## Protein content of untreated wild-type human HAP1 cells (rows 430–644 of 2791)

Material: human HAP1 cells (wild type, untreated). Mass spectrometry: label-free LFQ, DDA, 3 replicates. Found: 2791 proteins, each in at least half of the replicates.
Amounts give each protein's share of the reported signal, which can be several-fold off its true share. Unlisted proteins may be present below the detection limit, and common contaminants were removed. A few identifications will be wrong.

* CSDE1 Cold shock domain-containing protein E1; 470 ppm
* LRRC59 Leucine-rich repeat-containing protein 59; 470 ppm
* ASNS Asparagine synthetase [glutamine-hydrolyzing]; 460 ppm
* SMS Spermine synthase; 460 ppm
* NUP98 Nuclear pore complex protein Nup98-Nup96; 460 ppm
* RPS15A Small ribosomal subunit protein uS8; 460 ppm
* COPB1 Coatomer subunit beta; 460 ppm
* ALDH18A1 Delta-1-pyrroline-5-carboxylate synthase; 460 ppm
* EIF3E Eukaryotic translation initiation factor 3 subunit E; 460 ppm
* RTRAF RNA transcription, translation and transport factor protein; 460 ppm
* PSMD13 26S proteasome non-ATPase regulatory subunit 13; 450 ppm
* NUP93 Nuclear pore complex protein Nup93; 450 ppm
* PSMC4 26S proteasome regulatory subunit 6B; 450 ppm
* FLNB Filamin-B; 450 ppm
* USP9X Ubiquitin carboxyl-terminal hydrolase 9X; 450 ppm
* RPL38 Large ribosomal subunit protein eL38; 450 ppm
* EIF1AX/EIF1AY Eukaryotic translation initiation factor 1A, X-chromosomal; 450 ppm
* TXNRD1 Thioredoxin reductase 1, cytoplasmic; 450 ppm
* CKAP5 Cytoskeleton-associated protein 5; 450 ppm
* PSMD3 26S proteasome non-ATPase regulatory subunit 3; 440 ppm
* ERP29 Endoplasmic reticulum resident protein 29; 440 ppm
* ERH Enhancer of rudimentary homolog; 440 ppm
* HDLBP Vigilin; 440 ppm
* LONP1 Lon protease homolog, mitochondrial; 440 ppm
* ATXN10 Ataxin-10; 440 ppm
* PSMC5 26S proteasome regulatory subunit 8; 440 ppm
* UQCRC1 Cytochrome b-c1 complex subunit 1, mitochondrial; 440 ppm
* ACTN4 Alpha-actinin-4; 440 ppm
* LARS1 Leucine--tRNA ligase, cytoplasmic; 440 ppm
* IDH3A Isocitrate dehydrogenase [NAD] subunit alpha, mitochondrial; 440 ppm
* FUS RNA-binding protein FUS; 440 ppm
* MYBBP1A Myb-binding protein 1A; 430 ppm
* SNRPD3 Small nuclear ribonucleoprotein Sm D3; 430 ppm
* EIF6 Eukaryotic translation initiation factor 6; 420 ppm
* AHSA1 Activator of 90 kDa heat shock protein ATPase homolog 1; 420 ppm
* IGF2BP1 Insulin-like growth factor 2 mRNA-binding protein 1; 420 ppm
* RCC1 Regulator of chromosome condensation; 420 ppm
* SNRPG/SNRPGP15 Small nuclear ribonucleoprotein G; 420 ppm
* TUBA1C Tubulin alpha-1C chain; 420 ppm
* H2AZ2/H2AZ1 Histone H2A.V; 420 ppm
* SEC31A Protein transport protein Sec31A; 420 ppm
* DDX18 ATP-dependent RNA helicase DDX18; 420 ppm
* NOP56 Nucleolar protein 56; 420 ppm
* NARS1 Asparagine--tRNA ligase, cytoplasmic; 420 ppm
* LTA4H Leukotriene A-4 hydrolase; 420 ppm
* TPR Nucleoprotein TPR; 420 ppm
* XRN2 5'-3' exoribonuclease 2; 420 ppm
* FKBP3 Peptidyl-prolyl cis-trans isomerase FKBP3; 410 ppm
* MARS1 Methionine--tRNA ligase, cytoplasmic; 410 ppm
* OAT Ornithine aminotransferase, mitochondrial; 410 ppm
* HSPA4L Heat shock 70 kDa protein 4L; 410 ppm
* EIF2S2 Eukaryotic translation initiation factor 2 subunit 2; 410 ppm
* RPA1 Replication protein A 70 kDa DNA-binding subunit; 410 ppm
* PSMB3 Proteasome subunit beta type-3; 410 ppm
* TTLL12 Tubulin--tyrosine ligase-like protein 12; 400 ppm
* SAE1 SUMO-activating enzyme subunit 1; 400 ppm
* HYOU1 Hypoxia up-regulated protein 1; 400 ppm
* SMC4 Structural maintenance of chromosomes protein 4; 400 ppm
* CNN3 Calponin-3; 400 ppm
* PSMC3 26S proteasome regulatory subunit 6A; 400 ppm
* COX5A Cytochrome c oxidase subunit 5A, mitochondrial; 400 ppm
* SRSF6 Serine/arginine-rich splicing factor 6; 400 ppm
* HNRNPH3 Heterogeneous nuclear ribonucleoprotein H3; 400 ppm
* RARS1 Arginine--tRNA ligase, cytoplasmic; 390 ppm
* PSMB6 Proteasome subunit beta type-6; 390 ppm
* ACTR2 Actin-related protein 2; 390 ppm
* PLS3 Plastin-3; 390 ppm
* EIF3M Eukaryotic translation initiation factor 3 subunit M; 390 ppm
* DDX39A ATP-dependent RNA helicase DDX39A; 390 ppm
* PPM1G Protein phosphatase 1G; 390 ppm
* APRT Adenine phosphoribosyltransferase; 390 ppm
* USP14 Ubiquitin carboxyl-terminal hydrolase 14; 390 ppm
* CNDP2 Cytosolic non-specific dipeptidase; 390 ppm
* NUTF2 Nuclear transport factor 2; 390 ppm
* USP5 Ubiquitin carboxyl-terminal hydrolase 5; 390 ppm
* ACAA2 3-ketoacyl-CoA thiolase, mitochondrial; 380 ppm
* CDK1 Cyclin-dependent kinase 1; 380 ppm
* NDUFA5 NADH dehydrogenase [ubiquinone] 1 alpha subcomplex subunit 5; 380 ppm
* GTF2I General transcription factor II-I; 380 ppm
* ARCN1 Coatomer subunit delta; 380 ppm
* TRA2B Transformer-2 protein homolog beta; 380 ppm
* NUMA1 Nuclear mitotic apparatus protein 1; 380 ppm
* GFPT1 Glutamine--fructose-6-phosphate aminotransferase [isomerizing] 1; 370 ppm
* GDI1 Rab GDP dissociation inhibitor alpha; 370 ppm
* PAFAH1B2 Platelet-activating factor acetylhydrolase IB subunit alpha2; 370 ppm
* CLIC4 Chloride intracellular channel protein 4; 370 ppm
* DPYSL5 Dihydropyrimidinase-related protein 5; 370 ppm
* HNRNPUL2 Heterogeneous nuclear ribonucleoprotein U-like protein 2; 370 ppm
* FAU Ubiquitin-like FUBI-ribosomal protein eS30 fusion protein; 370 ppm
* SRP14 Signal recognition particle 14 kDa protein; 370 ppm
* SNRNP70 U1 small nuclear ribonucleoprotein 70 kDa; 370 ppm
* PSMD12 26S proteasome non-ATPase regulatory subunit 12; 370 ppm
* TXNL1 Thioredoxin-like protein 1; 370 ppm
* SRRT Serrate RNA effector molecule homolog; 360 ppm
* MACROH2A1 Core histone macro-H2A.1; 360 ppm
* SARNP SAP domain-containing ribonucleoprotein; 360 ppm
* THOC2 THO complex subunit 2; 360 ppm
* GSTO1 Glutathione S-transferase omega-1; 360 ppm
* KHDRBS1 KH domain-containing, RNA-binding, signal transduction-associated protein 1; 360 ppm
* PSMD6 26S proteasome non-ATPase regulatory subunit 6; 360 ppm
* CBX5 Chromobox protein homolog 5; 360 ppm
* ECHS1 Enoyl-CoA hydratase, mitochondrial; 360 ppm
* EIF3H Eukaryotic translation initiation factor 3 subunit H; 360 ppm
* TARDBP TAR DNA-binding protein 43; 350 ppm
* SNU13 NHP2-like protein 1; 350 ppm
* TOP1 DNA topoisomerase 1; 350 ppm
* PRDX5 Peroxiredoxin-5, mitochondrial; 350 ppm
* RBM14 RNA-binding protein 14; 350 ppm
* ADSL Adenylosuccinate lyase; 350 ppm
* FHL1 Four and a half LIM domains protein 1; 350 ppm
* HSD17B4 Peroxisomal multifunctional enzyme type 2; 350 ppm
* PSMA3 Proteasome subunit alpha type-3; 350 ppm
* HDAC2 Histone deacetylase 2; 340 ppm
* IPO4 Importin-4; 340 ppm
* CCAR2 Cell cycle and apoptosis regulator protein 2; 340 ppm
* UPF1 Regulator of nonsense transcripts 1; 340 ppm
* SEPTIN9 Septin-9; 340 ppm
* EIF5 Eukaryotic translation initiation factor 5; 340 ppm
* EIF4G2 Eukaryotic translation initiation factor 4 gamma 2; 340 ppm
* SRI Sorcin; 330 ppm
* LYPLA1 Acyl-protein thioesterase 1; 330 ppm
* CTPS1 CTP synthase 1; 330 ppm
* FKBP1A Peptidyl-prolyl cis-trans isomerase FKBP1A; 330 ppm
* PSME1 Proteasome activator complex subunit 1; 330 ppm
* LRRC40 Leucine-rich repeat-containing protein 40; 330 ppm
* AP2B1 AP-2 complex subunit beta; 330 ppm
* SF3A1 Splicing factor 3A subunit 1; 330 ppm
* ATP2A2 Sarcoplasmic/endoplasmic reticulum calcium ATPase 2; 330 ppm
* H2AC21 Histone H2A type 2-B; 330 ppm
* DEK Protein DEK; 330 ppm
* DDT/DDTL D-dopachrome decarboxylase; 330 ppm
* PDLIM1 PDZ and LIM domain protein 1; 330 ppm
* TXNDC5 Thioredoxin domain-containing protein 5; 330 ppm
* SF3A3 Splicing factor 3A subunit 3; 330 ppm
* NCAPD2 Condensin complex subunit 1; 320 ppm
* CAPZA1 F-actin-capping protein subunit alpha-1; 320 ppm
* ME2 NAD-dependent malic enzyme, mitochondrial; 320 ppm
* DNAJC7 DnaJ homolog subfamily C member 7; 320 ppm
* EXOSC3 Exosome complex component RRP40; 320 ppm
* GPC4 Glypican-4; 320 ppm
* RPN2 Dolichyl-diphosphooligosaccharide--protein glycosyltransferase subunit 2; 320 ppm
* CKAP4 Cytoskeleton-associated protein 4; 320 ppm
* PDCD5 Programmed cell death protein 5; 320 ppm
* TAF15 TATA-binding protein-associated factor 2N; 320 ppm
* BUB3 Mitotic checkpoint protein BUB3; 320 ppm
* SRM Spermidine synthase; 320 ppm
* C1QBP Complement component 1 Q subcomponent-binding protein, mitochondrial; 320 ppm
* UGP2 UTP--glucose-1-phosphate uridylyltransferase; 310 ppm
* DLD Dihydrolipoyl dehydrogenase, mitochondrial; 310 ppm
* NNT NAD(P) transhydrogenase, mitochondrial; 310 ppm
* NAP1L4 Nucleosome assembly protein 1-like 4; 310 ppm
* ATP6V1A V-type proton ATPase catalytic subunit A; 310 ppm
* UGDH UDP-glucose 6-dehydrogenase; 310 ppm
* PRMT5 Protein arginine N-methyltransferase 5; 310 ppm
* RAB7A Ras-related protein Rab-7a; 310 ppm
* SRRM2 Serine/arginine repetitive matrix protein 2; 310 ppm
* SRSF2 Serine/arginine-rich splicing factor 2; 300 ppm
* MSH6 DNA mismatch repair protein Msh6; 300 ppm
* G3BP2 Ras GTPase-activating protein-binding protein 2; 300 ppm
* COPS2 COP9 signalosome complex subunit 2; 300 ppm
* BLVRA Biliverdin reductase A; 300 ppm
* HSP90AB2P Putative heat shock protein HSP 90-beta 2; 300 ppm
* AGL Glycogen debranching enzyme; 300 ppm
* CPSF6 Cleavage and polyadenylation specificity factor subunit 6; 300 ppm
* JPT2 Jupiter microtubule associated homolog 2; 300 ppm
* NAA50 N-alpha-acetyltransferase 50; 300 ppm
* ACACA Acetyl-CoA carboxylase 1; 300 ppm
* FDPS Farnesyl pyrophosphate synthase; 300 ppm
* GPRIN1 G protein-regulated inducer of neurite outgrowth 1; 290 ppm
* DNAJA2 DnaJ homolog subfamily A member 2; 290 ppm
* KIF5B Kinesin-1 heavy chain; 290 ppm
* DDOST Dolichyl-diphosphooligosaccharide--protein glycosyltransferase 48 kDa subunit; 290 ppm
* HADHA Trifunctional enzyme subunit alpha, mitochondrial; 290 ppm
* PSMD14 26S proteasome non-ATPase regulatory subunit 14; 290 ppm
* NAT10 RNA cytidine acetyltransferase; 290 ppm
* SNRPA1 U2 small nuclear ribonucleoprotein A'; 290 ppm
* FARSA Phenylalanine--tRNA ligase alpha subunit; 290 ppm
* ATP5F1C ATP synthase F(1) complex subunit gamma, mitochondrial; 290 ppm
* PDHA1 Pyruvate dehydrogenase E1 component subunit alpha, somatic form, mitochondrial; 290 ppm
* HDGF Hepatoma-derived growth factor; 290 ppm
* CDC37 Hsp90 co-chaperone Cdc37; 290 ppm
* CRMP1 Dihydropyrimidinase-related protein 1; 290 ppm
* UBE2I SUMO-conjugating enzyme UBC9; 290 ppm
* USP7 Ubiquitin carboxyl-terminal hydrolase 7; 290 ppm
* TPM4 Tropomyosin alpha-4 chain; 290 ppm
* SEC23A Protein transport protein Sec23A; 280 ppm
* GNB1 Guanine nucleotide-binding protein G(I)/G(S)/G(T) subunit beta-1; 280 ppm
* PSMC1 26S proteasome regulatory subunit 4; 280 ppm
* PSME3 Proteasome activator complex subunit 3; 280 ppm
* NSUN2 RNA cytosine C(5)-methyltransferase NSUN2; 280 ppm
* NUDT5 ADP-sugar pyrophosphatase; 280 ppm
* MCMBP Mini-chromosome maintenance complex-binding protein; 280 ppm
* PCMT1 Protein-L-isoaspartate(D-aspartate) O-methyltransferase; 280 ppm
* SLC25A6 ADP/ATP translocase 3; 280 ppm
* PSMD7 26S proteasome non-ATPase regulatory subunit 7; 280 ppm
* MTREX Exosome RNA helicase MTR4; 280 ppm
* CPNE3 Copine-3; 280 ppm
* ADH5 Alcohol dehydrogenase class-3; 280 ppm
* CSNK2B Casein kinase II subunit beta; 280 ppm
* SF1 Splicing factor 1; 280 ppm
* UBA52 Ubiquitin-ribosomal protein eL40 fusion protein; 280 ppm
* NUP210 Nuclear pore membrane glycoprotein 210; 280 ppm
* ELOC Elongin-C; 280 ppm
* ATP5PD ATP synthase peripheral stalk subunit d, mitochondrial; 280 ppm
* HNRNPUL1 Heterogeneous nuclear ribonucleoprotein U-like protein 1; 270 ppm
* RBM39 RNA-binding protein 39; 270 ppm
* PDHB Pyruvate dehydrogenase E1 component subunit beta, mitochondrial; 270 ppm
* MRI1 Methylthioribose-1-phosphate isomerase; 270 ppm
* EIF4H Eukaryotic translation initiation factor 4H; 270 ppm
* H1-10 Histone H1.10; 270 ppm
* PSME2 Proteasome activator complex subunit 2; 270 ppm
* PSMB4 Proteasome subunit beta type-4; 270 ppm
* UQCRC2 Cytochrome b-c1 complex subunit 2, mitochondrial; 270 ppm
* NUP155 Nuclear pore complex protein Nup155; 270 ppm
* PGAM5 Serine/threonine-protein phosphatase PGAM5, mitochondrial; 270 ppm